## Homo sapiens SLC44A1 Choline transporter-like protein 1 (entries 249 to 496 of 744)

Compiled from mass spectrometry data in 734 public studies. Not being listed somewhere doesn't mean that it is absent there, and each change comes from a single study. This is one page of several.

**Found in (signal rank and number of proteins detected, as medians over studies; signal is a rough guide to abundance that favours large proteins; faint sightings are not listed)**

midbrain organoids [rank 3100 of 6300 (1 study)]
kidney [rank 2600 of 4500 (3 studies, 2000 to 2900)]
bone marrow [rank 2500 of 3800 (2 studies, 970 to 3900)]
temporal lobe [rank 2400 of 3800 (1 study)]
AML cells [rank 3100 of 6000 (1 study)]
MOLT-4 cells [rank 3100 of 6100 (1 study)]
WaGa cells (Homo sapiens with Merkel cell polyomavirus) [rank 2600 of 4200 (1 study)]
parietal cortex [rank 2400 of 3700 (1 study)]
liver [rank 3000 of 5600 (9 studies, middle half 2300 to 3900)]
KGN cells [rank 2700 of 4600 (2 studies, 2400 to 2900)]
HFFF2 cells [rank 3300 of 6700 (1 study)]
iPSC-derived cardioids [rank 2700 of 4600 (1 study)]
bone marrow plasma cells [rank 2500 of 3900 (1 study)]
heart [rank 2600 of 4300 (2 studies, 2500 to 2700)]
U251 cells [rank 2700 of 4500 (2 studies, 2400 to 3000)]
lung tumor [rank 2800 of 4700 (3 studies, 1400 to 4800)]
NT2-D1 cells [rank 2800 of 4800 (1 study)]
pancreatic cancer cell lines [rank 2400 of 3500 (1 study)]
mesangial cells [rank 3300 of 6800 (1 study)]
OVSAHO cells [rank 2900 of 5000 (1 study)]
PC-3 cells [rank 3500 of 7200 (4 studies, 1300 to 4800)]
esophagus [rank 3100 of 5800 (3 studies, 670 to 3200)]
U-937 cells [rank 2800 of 4800 (2 studies, 1800 to 3900)]
NCI-H929 cells [rank 3800 of 8500 (1 study)]
T-REx-293 cells [rank 3900 of 8900 (1 study)]
kidney tubular epithelial cells [rank 3900 of 9200 (1 study)]
HAP1 cells [rank 3500 of 7100 (6 studies, 2400 to 4700)]
A-498 cells [rank 3500 of 7400 (1 study)]
head and neck squamous cell carcinoma tumor [rank 3900 of 9200 (1 study)]
Panc 10.05 cells [rank 3000 of 5500 (1 study)]
A375 cells [rank 3300 of 6400 (8 studies, middle half 2900 to 3700)]
HLE-B3 cells [rank 2800 of 4600 (1 study)]
KM12 cells [rank 3100 of 5500 (2 studies, 2800 to 3300)]
femoral artery [rank 2500 of 3600 (1 study)]
dermal microvascular endothelial cells [rank 3300 of 6500 (1 study)]
A673 cells [rank 3300 of 6300 (1 study)]
vertebra [rank 3100 of 5700 (1 study)]
LNCaP AI cells [rank 3400 of 6700 (1 study)]
SU.86.86 cells [rank 3700 of 7900 (1 study)]
NALM-6 cells [rank 3800 of 8100 (1 study)]
KG-1a cells [rank 3200 of 6000 (1 study)]
Jurkat cells [rank 3600 of 7500 (5 studies, 3000 to 5200)]
HaCaT cells [rank 3800 of 8400 (3 studies, 3000 to 4000)]
prostate cancer cells [rank 3800 of 8400 (2 studies, 3000 to 4700)]
HT-1080 cells [rank 3800 of 8200 (3 studies, 2700 to 4400)]
HPAF-II cells [rank 3000 of 4900 (1 study)]
astrocytes [rank 2900 of 4800 (2 studies, 2700 to 3100)]
SIG-M5 cells [rank 3200 of 5800 (1 study)]
hippocampal graft (Homo sapiens with Mus musculus) [rank 3700 of 7600 (1 study)]
renal proximal tubular epithelial cells (Homo sapiens with BK polyomavirus) [rank 3400 of 6400 (1 study)]
heart left ventricle [rank 3500 of 6800 (2 studies, 2800 to 4200)]
aortic smooth muscle cells [rank 3100 of 5300 (1 study)]
renal proximal tubular epithelial cells [rank 3400 of 6400 (1 study)]
SD-1 cells [rank 3200 of 5700 (1 study)]
HFF-1 cells (Homo sapiens with Human betaherpesvirus 5) [rank 3000 of 5100 (1 study)]
RS4;11 cells [rank 3300 of 5800 (1 study)]
A549 cells [rank 3500 of 6700 (18 studies, middle half 2900 to 4000)]
MelJuSo cells [rank 3500 of 6700 (1 study)]
SH-SY5Y cells [rank 4200 of 9400 (3 studies, 3000 to 5700)]
22Rv1 cells [rank 3100 of 5200 (3 studies, 3000 to 3300)]
JJN-3 cells [rank 4000 of 8400 (1 study)]
OE33 cells [rank 3200 of 5500 (1 study)]
SKOV3-IP1 cells [rank 3400 of 6300 (1 study)]
THP-1 cells (Homo sapiens with Semliki Forest virus) [rank 3000 of 4900 (1 study)]
dentate gyrus [rank 3000 of 4900 (1 study)]
cardiac fibroblasts [rank 2700 of 3900 (1 study)]
myocardium [rank 3400 of 6000 (1 study)]
A431 cells [rank 3900 of 8000 (2 studies, 3600 to 4200)]
IGROV1 cells [rank 3200 of 5200 (1 study)]
umbilical vein endothelial cells [rank 3400 of 5900 (3 studies, 2800 to 4200)]
cultured cancer cells [rank 4000 of 8300 (1 study)]
pancreas [rank 3500 of 6300 (2 studies, 2600 to 4400)]
HCT116 cells [rank 3700 of 7200 (13 studies, middle half 3000 to 4400)]
LGG275 astrocytoma cells [rank 3200 of 5300 (1 study)]
LS1034 cells [rank 3900 of 7900 (1 study)]
PNT1A cells [rank 3200 of 5300 (1 study)]
JeKo-1 cells [rank 3300 of 5500 (1 study)]
bone marrow mesenchymal stem cells [rank 3700 of 7100 (1 study)]
SNU-C5 cells (Homo sapiens with Escherichia coli) [rank 4200 of 9100 (1 study)]
kidney organoids [rank 2900 of 4200 (1 study)]
HEK293 cells [rank 3800 of 7200 (13 studies, middle half 3300 to 4100)]
bronchial epithelial cells [rank 3300 of 5500 (1 study)]
A549-ACE2 cells (Homo sapiens with Severe acute respiratory syndrome coronavirus 2) [rank 3400 of 6000 (2 studies, 3300 to 3600)]
pancreatic neuroendocrine neoplasm [rank 3700 of 7000 (1 study)]
Hs 578T cells [rank 3400 of 5800 (1 study)]
jejunal enteroids [rank 3600 of 6700 (1 study)]
GP2d cells [rank 3500 of 6200 (1 study)]
transplanted colon organoids [rank 3100 of 4700 (1 study)]
GAMG cells [rank 3700 of 7000 (2 studies, 2700 to 4700)]
retinal pigment epithelium [rank 3800 of 7100 (1 study)]
ovarian carcinoma [rank 3000 of 4400 (1 study)]
pancreatic stroma [rank 3300 of 5300 (1 study)]
SNU-C5 cells [rank 4000 of 8000 (1 study)]
kidney cortex [rank 3600 of 6200 (1 study)]
NB4 cells [rank 3200 of 4900 (2 studies, 2200 to 4100)]
KM12L4a cells [rank 3400 of 5600 (1 study)]
UT-7 cells [rank 3500 of 5900 (1 study)]
ERα-CALUX cells [rank 3100 of 4700 (1 study)]
LNCaP cells [rank 3600 of 6300 (5 studies, 1000 to 4000)]
trophectoderm-like cells [rank 4300 of 8600 (1 study)]
bladder cancer cell lines [rank 3200 of 4900 (1 study)]
A549-ACE2 cells [rank 3600 of 6000 (2 studies, 3200 to 3900)]
pancreatic cancer cells [rank 3600 of 6300 (3 studies, 2500 to 4500)]
kidney tubulointerstitium [rank 3800 of 6800 (1 study)]
iPSC-derived neurons [rank 3800 of 6900 (3 studies, 3100 to 4700)]
SEM cells [rank 4200 of 8100 (1 study)]
hESC-derived organoids [rank 3900 of 7200 (1 study)]
foreskin fibroblasts [rank 3300 of 5100 (2 studies, 1900 to 4800)]
MM6 cells [rank 3600 of 5900 (1 study)]
NB1 cells [rank 4200 of 8300 (2 studies)]
IMR-90 cells [rank 4000 of 7500 (1 study)]
bronchial epithelial cells (Homo sapiens with Severe acute respiratory syndrome-related coronavirus) [rank 3400 of 5400 (1 study)]
SCaBER cells [rank 3400 of 5400 (1 study)]
OVCAR-3 cells [rank 4400 of 8700 (2 studies, 4300 to 4400)]
liver spheroids [rank 3600 of 5900 (1 study)]
Calu-3 cells (Homo sapiens with Severe acute respiratory syndrome coronavirus 2) [rank 3600 of 5800 (2 studies, 2200 to 4900)]
MCF10A cells [rank 4000 of 7300 (4 studies, 3000 to 4800)]
Huh7 cells [rank 4000 of 7400 (7 studies, 2800 to 5900)]
skull [rank 3400 of 5100 (1 study)]
CD4+ T cells [rank 4100 of 7700 (2 studies, 3400 to 4900)]
EA.hy926 cells [rank 4200 of 7900 (2 studies, 3800 to 4500)]
RD cells [rank 4100 of 7700 (2 studies, 3500 to 4800)]
HPAC cells [rank 3700 of 6100 (1 study)]
skin tumor [rank 3800 of 6500 (1 study)]
A375R cells [rank 3600 of 5600 (1 study)]
AML blasts [rank 3600 of 5800 (2 studies, 2700 to 4500)]
HBEC3-KT cells [rank 3200 of 4600 (1 study)]
AC16 cells [rank 3800 of 6500 (2 studies, 3800 to 3900)]
jejunal mucosa [rank 3800 of 6400 (1 study)]
cholangiocytes [rank 4100 of 7500 (1 study)]
gingival fibroblasts (Homo sapiens with Human alphaherpesvirus 1) [rank 3400 of 5200 (1 study)]
interventricular septum [rank 3500 of 5400 (1 study)]
BJ-5ta cells [rank 3800 of 6400 (1 study)]
cortical organoids [rank 3700 of 6100 (1 study)]
SK-MEL-147 cells [rank 4300 of 8000 (1 study)]
DKFZ-BT66 cells [rank 3700 of 5700 (1 study)]
microglia [rank 4100 of 7200 (1 study)]
Huh7 cells (Homo sapiens with MERS coronavirus) [rank 4000 of 6900 (1 study)]
1BR3-hTERT cells [rank 4200 of 7400 (1 study)]
SNU-423 cells [rank 3900 of 6600 (1 study)]
mesenchymal stem cells [rank 4000 of 6900 (2 studies, 3200 to 4900)]
low-grade serous ovarian carcinoma cell lines [rank 3600 of 5500 (1 study)]
pleura [rank 3600 of 5500 (1 study)]
A549 cells (Homo sapiens with Influenza A virus) [rank 4600 of 8800 (2 studies, 3600 to 5600)]
H1299 cells [rank 4200 of 7500 (2 studies, 4000 to 4400)]
RC-K8 cells [rank 4300 of 7800 (1 study)]
osteosarcoma cells [rank 4100 of 7100 (1 study)]
induced neurons [rank 4600 of 8700 (2 studies, 3700 to 5400)]
HEK293T cells (Homo sapiens with Severe acute respiratory syndrome coronavirus 2) [rank 3600 of 5200 (1 study)]
T47D cells [rank 3800 of 5900 (3 studies, 2300 to 4000)]
lentoid bodies [rank 4600 of 8700 (1 study)]
HEK293T cells [rank 4000 of 6400 (15 studies, middle half 3600 to 4500)]
A549 cells (Homo sapiens with Human adenovirus C serotype 5) [rank 3700 of 5600 (1 study)]
HFFF-TERT fibroblasts (Homo sapiens with human cytomegalovirus) [rank 4200 of 7300 (1 study)]
SaOS-2 cells [rank 3700 of 5400 (2 studies, 2600 to 4800)]
SW620 cells [rank 4100 of 6800 (3 studies, 3300 to 4800)]
H4 cells [rank 3600 of 5100 (1 study)]
A549-ACE2 cells (Homo sapiens with Severe acute respiratory syndrome-related coronavirus) [rank 3800 of 5700 (1 study)]
HMy2.C1R cells [rank 4400 of 7700 (1 study)]
MD55A3 cells [rank 4400 of 7700 (1 study)]
K562 cells [rank 4200 of 7000 (3 studies, 3700 to 4800)]
SUM159PT cells [rank 3900 of 5800 (2 studies, 3700 to 4100)]
LM2 cells [rank 4400 of 7400 (1 study)]
giant cell tumor of bone cells [rank 4400 of 7000 (1 study)]
TEX cells [rank 4300 of 6800 (1 study)]
NCI-H1975 cells [rank 4600 of 7900 (1 study)]
iPSC-derived astrocytes (Homo sapiens with JC polyomavirus) [rank 4500 of 7600 (1 study)]
jejunal enterocytes [rank 4100 of 6200 (1 study)]
Flp-In T-REx 293 cells [rank 4800 of 8300 (1 study)]
Hep3B2.1-7 cells [rank 4300 of 6600 (1 study)]
RCC4 cells [rank 4200 of 6300 (1 study)]
THP-1 macrophages (Homo sapiens with Vaccinia virus) [rank 4600 of 7200 (1 study)]
iPSC-derived midbrain dopaminergic neurons [rank 4500 of 6800 (2 studies, 4200 to 4700)]
LPS141 cells [rank 5000 of 8200 (1 study)]
RKO cells [rank 4700 of 7300 (3 studies, 4000 to 5100)]
neural stem cells [rank 5000 of 8400 (2 studies, 4500 to 5500)]
cancer cell lines [rank 4600 of 6900 (2 studies, 4100 to 5000)]
medulloblastoma [rank 5000 of 8200 (1 study)]
medulloblastoma tumor [rank 5100 of 8300 (1 study)]
D283 Med cells [rank 5500 of 9600 (1 study)]
BLM cells [rank 4900 of 7700 (1 study)]
iPSC-derived neural cells [rank 5200 of 8300 (1 study)]
HFFF2 cells (Homo sapiens with Human betaherpesvirus 5) [rank 4700 of 6800 (1 study)]
synovial membrane [rank 4800 of 7000 (1 study)]
PANC-1 cells [rank 5300 of 8400 (1 study)]
QBI-293 cells [rank 4900 of 7000 (1 study)]
mammary xenograft tumor (Homo sapiens with Mus musculus) [rank 5200 of 8100 (1 study)]
leukemic stem/progenitor cells [rank 5200 of 7800 (1 study)]
WM239A cells [rank 5000 of 7200 (1 study)]
MIA PaCa-2 cells [rank 5500 of 8600 (1 study)]
HEK293 Flp-In cells [rank 5700 of 8400 (1 study)]

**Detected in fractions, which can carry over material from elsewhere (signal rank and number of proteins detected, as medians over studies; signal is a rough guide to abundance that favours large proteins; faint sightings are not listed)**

brain white matter, myelin [rank 72 of 4600 (1 study)]
P493-6 cells, membranes [rank 140 of 2700 (1 study)]
plasma cells, cell surface [rank 160 of 3500 (1 study)]
MM.1S cells, cell surface [rank 160 of 2900 (1 study)]
786-O cells, extracellular vesicles [rank 78 of 690 (1 study)]
glioma cells, extracellular vesicles [rank 97 of 980 (1 study)]
cerebrospinal fluid, extracellular vesicles [rank 73 of 470 (1 study)]
LNCaP cells, extracellular vesicles [rank 220 of 3800 (1 study)]
hippocampus, RIPA buffer extract [rank 230 of 4200 (1 study)]
cardiac progenitor cells, extracellular vesicles [rank 110 of 960 (2 studies, 100 to 120)]
LAPC-4 cells, extracellular vesicles [rank 320 of 5600 (1 study)]
N/TERT keratinocytes, cell surface [rank 230 of 2800 (1 study)]
KOPN-8 cells, cell surface [rank 210 of 2100 (1 study)]
REH cells, cell surface [rank 220 of 2300 (1 study)]
B-ALL cell lines, cell surface [rank 130 of 750 (1 study)]
spinal cord, synaptoneurosomes [rank 350 of 5500 (1 study)]
lung, extracellular vesicles [rank 200 of 1800 (1 study)]
SEM cells, cell surface [rank 240 of 2400 (1 study)]
A3.01 cells, extracellular vesicles [rank 150 of 770 (1 study)]
RS4;11 cells, cell surface [rank 290 of 2600 (1 study)]
MOLM-14 cells, extracellular vesicles [rank 300 of 2800 (1 study)]
THP-1 cells, cell surface [rank 130 of 540 (1 study)]
L363 cells, cell surface [rank 320 of 3000 (1 study)]
prefrontal cortex, small extracellular vesicles [rank 120 of 440 (1 study)]
MCF7 cells, extracellular vesicles [rank 190 of 940 (1 study)]
blood plasma, extracellular vesicles [rank 280 of 1800 (3 studies, 150 to 400)]
AGS cells, extracellular vesicles [rank 260 of 1400 (1 study)]
AGS cells, extracellular vesicles (Homo sapiens with Helicobacter pylori) [rank 280 of 1600 (1 study)]
glomerulus, cellular fraction [rank 340 of 2300 (1 study)]
BEL-1 cells, cell surface [rank 340 of 2300 (1 study)]
platelets, extracellular vesicles [rank 210 of 810 (1 study)]
pancreatic stellate cells, cell surface [rank 310 of 1800 (1 study)]
A549 cells, early endosomes (Homo sapiens with Influenza A virus) [rank 640 of 7400 (1 study)]
A549 cells, late endosomes (Homo sapiens with Influenza A virus) [rank 640 of 7200 (1 study)]
BxPC-3 cells, extracellular vesicles (Homo sapiens with Rattus norvegicus) [rank 230 of 960 (1 study)]
white matter, extracellular vesicles [rank 460 of 3500 (1 study)]
BxPC-3 cells, extracellular vesicles [rank 480 of 3600 (2 studies, 170 to 780)]
angular gyrus, sarkosyl-insoluble fraction [rank 690 of 7500 (1 study)]
angular gyrus, Sarkosyl-soluble fraction [rank 510 of 4000 (1 study)]
RL95-2 cells, extracellular vesicles [rank 300 of 1400 (1 study)]
cingulate gyrus, sarkosyl-insoluble fraction [rank 260 of 1100 (1 study)]
SW480 cells, extracellular vesicles [rank 360 of 2000 (1 study)]
HEK293T cells, lysosomes [rank 420 of 2600 (1 study)]
myeloma cell lines, cell surface [rank 240 of 850 (1 study)]
T128 cells, cell surface [rank 440 of 2800 (1 study)]
DOK cells, migrasomes [rank 400 of 2300 (1 study)]
Caco-2 cells, extracellular vesicles [rank 350 of 1700 (1 study)]
MCF10A cells, extracellular vesicles [rank 340 of 1500 (2 studies, 140 to 550)]
HIPEC cells, extracellular vesicles [rank 420 of 2200 (1 study)]
HaCaT cells, cell surface [rank 300 of 1100 (1 study)]
ascites, extracellular vesicles [rank 500 of 2900 (1 study)]
MDA-MB-231 cells, extracellular vesicles [rank 380 of 1600 (4 studies, 190 to 460)]
myeloma plasma cells, cell surface [rank 440 of 2000 (1 study)]
PC-3 cells, extracellular vesicles [rank 480 of 2300 (2 studies, 190 to 770)]
COLO 205 cells, extracellular vesicles [rank 460 of 2100 (1 study)]
SUP-B15 cells, cell surface [rank 500 of 2300 (1 study)]
vascular smooth muscle cells, extracellular vesicles [rank 660 of 3900 (1 study)]